== PS 16:0_22:5 ==

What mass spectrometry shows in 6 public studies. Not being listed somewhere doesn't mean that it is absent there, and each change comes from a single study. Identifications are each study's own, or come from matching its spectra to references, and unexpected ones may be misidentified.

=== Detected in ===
• cerebellum (Mus musculus) [2 studies]
• medulla (Mus musculus) [2 studies]
• olfactory bulb (Mus musculus) [2 studies]
• pons (Mus musculus) [2 studies]
• thalamus (Mus musculus) [2 studies]
• heart (Mus musculus) [1 study]
• ear skin (Mus musculus) [1 study]
• testis (Mus musculus) [1 study]
• cerebral cortex (Mus musculus) [1 study]
• hippocampus (Mus musculus) [1 study]
• hypothalamus (Mus musculus) [1 study]
• midbrain (Mus musculus) [1 study]
• basal ganglia (Mus musculus) [1 study]
• bone marrow-derived macrophages (Mus musculus) [1 study]

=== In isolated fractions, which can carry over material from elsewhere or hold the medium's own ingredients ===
• skeletal muscle, mitochondria (Mus musculus) [1 study]

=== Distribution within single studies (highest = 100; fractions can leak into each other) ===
• Mus musculus: thalamus 100, hippocampus 82, pons 82, basal ganglia 79, down to olfactory bulb 18

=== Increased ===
• LPS plus IFNγ vs untreated, in bone marrow-derived macrophages from mice: 1.5× (n=4)
• transverse aortic constriction vs sham, in Pla2g6 wild-type mice, in hearts of adult male C57BL/6J mice: 1.7× (n=4)

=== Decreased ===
• Fads2 knockout vs wild type, in testis of 8-10 week old male C57BL/6J mice: 36× (n=3)

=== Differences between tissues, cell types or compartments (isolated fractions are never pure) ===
• olfactory bulb vs cerebral cortex, in brain regions of 92-week-old wild-type C57BL/6N mice: 2.1× lower (n=15)